**Homo sapiens MICB MHC class I polypeptide-related sequence B**

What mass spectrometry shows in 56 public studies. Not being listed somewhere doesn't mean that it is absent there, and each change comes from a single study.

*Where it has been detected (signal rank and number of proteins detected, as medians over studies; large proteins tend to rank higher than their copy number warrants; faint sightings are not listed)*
- OV231 cells — rank 3500 of 7200 (1 study)
- K029A cells — rank 3500 of 6600 (1 study)
- OV81.2 cells — rank 3700 of 7200 (1 study)
- HEK293 cells — rank 3800 of 7300 (4 studies, 2000 to 7300)
- HUVEC-CS cells — rank 3500 of 5900 (1 study)
- HCT116 cells — rank 3700 of 6300 (9 studies, middle half 2800 to 4200)
- COR-L24 cells — rank 4400 of 8500 (1 study)
- OVCAR-8 cells — rank 4000 of 6600 (1 study)
- MelJuSo cells — rank 4000 of 6700 (1 study)
- Huh7 cells — rank 5300 of 11000 (1 study)
- BLM cells — rank 4600 of 7700 (1 study)
- PANC-1 cells — rank 4900 of 7800 (3 studies, 2900 to 5700)
- HT-29 cells — rank 4900 of 7500 (1 study)
- trophectoderm-like cells — rank 5300 of 8600 (1 study)
- Calu-3 cells — rank 5000 of 7400 (2 studies, 4700 to 5200)
- SK-MEL-147 cells — rank 5200 of 8000 (1 study)
- blood outgrowth endothelial cells — rank 5500 of 8300 (1 study)
- KYSE-270 cells — rank 5500 of 8300 (1 study)
- T-REx-293 cells — rank 6200 of 8900 (1 study)
- SK-MEL-28 cells — rank 7500 of 11000 (1 study)

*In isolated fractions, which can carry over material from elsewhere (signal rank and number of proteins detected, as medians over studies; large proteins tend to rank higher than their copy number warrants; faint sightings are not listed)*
- OVCAR-8 cells, cell surface — rank 180 of 1300 (1 study)
- PANC-1 cells, cell surface — rank 200 of 1400 (1 study)
- pancreatic cancer cell lines, cell surface — rank 520 of 3600 (1 study)
- MIA PaCa-2 cells, cell surface — rank 360 of 1300 (1 study)
- PANC-1 cells, culture medium — rank 590 of 2800 (1 study)
- colorectal cancer organoids, culture medium — rank 690 of 3700 (1 study)
- N/TERT keratinocytes, cell surface — rank 700 of 2800 (1 study)

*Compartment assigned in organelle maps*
- plasma membrane — U2OS cells

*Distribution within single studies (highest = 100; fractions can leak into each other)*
- upper aerodigestive tract cancer cell lines 100, ovary cancer cell lines 58, bone cancer cell lines 50, breast cancer cell lines 48, down to prostate cancer cell lines 20
- HCC1419 cells 100, HCC38 cells 74, HCC1143 cells 59, CAL-51 cells 56, down to MDA-MB-157 cells 25
- G-361 cells 100, A375 cells 87, SH-4 cells 27, SK-MEL-1 cells 16, down to SK-MEL-3 cells 3
- NCI-H23 cells culture medium 100, NCI-H1437 cells culture medium 25, NCI-H1975 cells culture medium 25
- fractions of MDA-MB-231 cells: blebbisomes 100, motile vesicles 78, small extracellular vesicles 54, large extracellular vesicles 40

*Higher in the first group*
- microsatellite stable colorectal cancer vs healthy colon, in newly synthesized secreted proteins in culture medium of patient-derived colon organoids: 16× (n=3)
- covalent PIN1 inhibitor CL41 vs DMSO, in cultured human cells: 1.4× (n=2)
- covalent PIN1 inhibitor CL71 vs DMSO, in cultured human cells: 1.8× (n=2)
- auxin-induced UPF1 depletion (12 h) vs DMSO, in human HCT116 cells with auxin-inducible degron-tagged UPF1: 1.6× (n=3)
- auxin-induced UPF1 depletion (15 h) vs DMSO, in human HCT116 cells with auxin-inducible degron-tagged UPF1: 1.6× (n=5)
- auxin-induced UPF1 depletion (18 h) vs DMSO, in human HCT116 cells with auxin-inducible degron-tagged UPF1: 1.6× (n=5)
- auxin-induced UPF1 depletion (24 h) vs DMSO, in human HCT116 cells with auxin-inducible degron-tagged UPF1: 1.7× (n=4)
- hypoxia (1% O2, 1 week) vs normoxia (21% O2), in human HEK293 wild-type cells: 1.7× (n=3)
- 10 mM FAC vs untreated, in human Huh7 hepatoma cells: 3× (n=4)
- 1 mM FAC with copper vs untreated, in human Huh7 hepatoma cells: 1.7× (n=4)
- 10 mM FAC with copper vs untreated, in human Huh7 hepatoma cells: 2.3× (n=4)
- ATP6V1E1 knockdown vs non-targeting control, in lysosomes isolated by Lyso-IP from human K562 CRISPRi cells (total lysosomal extract): 1.4× (n=3)
- CL1-5 cell line vs CL1-0 cell line, in membrane proteins from human lung adenocarcinoma cell lines: 1.5× (n=3)
- long-term estrogen-deprived (LTED) vs parental, both serum-starved and unstimulated, in human MCF7 breast cancer cells: quantified only in LTED 0 min (n=3)
- tamoxifen-resistant (TAMR) vs parental, both serum-starved and unstimulated, in human MCF7 breast cancer cells: quantified only in TAMR 0 min (n=3)
- long-term estrogen-deprived (LTED) cells in their own estrogen-free medium vs parental cells in normal medium, in human MCF7 breast cancer cells: quantified only in LTED (n=3)
- tamoxifen-resistant (TAMR) cells with 4-hydroxytamoxifen vs parental cells in normal medium, in human MCF7 breast cancer cells: quantified only in TAMR (n=3)
- WEHI-092 (10 µM, 24 h) vs DMSO, in human MDA-MB-231 breast cancer cells: 1.7× (n=5)
- WEHI-092 (24 h) vs DMSO, in human MDA-MB-231 breast cancer cells: 1.7× (n=5)
- 500 nM brequinar (7 days) vs DMSO, in human PaTu-8902 pancreatic cancer cells: 1.4× (n=3)
- 5 uM brequinar (7 days) vs DMSO, in human PaTu-8902 pancreatic cancer cells: 1.4× (n=3)
- 5 uM brequinar (24 h) vs DMSO, in human PaTu-8988T pancreatic cancer cells: 2.7× (n=3)

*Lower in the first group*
- SARS-CoV-2 infection (24 h) vs mock, in human Calu-3 cells: 1.4× (n=3)
- LYN knockout vs wild type, in secreted proteins in serum-free conditioned medium of human HS-5 bone marrow stromal cells: quantified only in LYN WT (n=3)
- erdafitinib-resistant vs parental, in human JMSU1 bladder cancer cells: 2.1× (n=3)
- chronic BRAF-inhibitor resistant vs parental, both DMSO-treated, in human K029A melanoma cells: 3.6× (n=3)
- palbociclib (7 days) vs DMSO, in serum-free culture medium of human MDA-MB-231 breast cancer cells: 1.5× (n=3)
- hypoxia vs normoxia, both at pH 6.4, in human SW1222 colorectal cancer cells: 2.1× (n=3)
- 2% DMSO vs N2B27 medium without DMSO, in human naive pluripotent stem cells differentiated in 2D culture toward trophectoderm: 1.5×

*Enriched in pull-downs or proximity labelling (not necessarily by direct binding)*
- biotinylated glycoproteins vs non-biotinylated background, parental cells, in cell surface of human 293T cells: 63× (n=4)
- ZDHHC15(Y184G) vs wild-type ZDHHC15, both labelled with 20-cPr probe, in probe-labelled, click-enriched proteins from human PANC-1 cells overexpressing ZDHHC15: 2.5× (n=4)
- ZDHHC20(Y181G) vs wild-type ZDHHC20, both labelled with 18-Bz probe, in probe-labelled, click-enriched proteins from human PANC-1 cells overexpressing ZDHHC20: quantified only in Y181G mutant (n=4)

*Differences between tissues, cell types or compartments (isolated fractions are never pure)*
- late vs early endosomes, infected without amphotericin B, in Homo sapiens A549 cells: 2× lower (n=3)
- immortalized HCMEC/D3 cells vs primary HBMVEC, in Homo sapiens: 2.4× higher (n=3)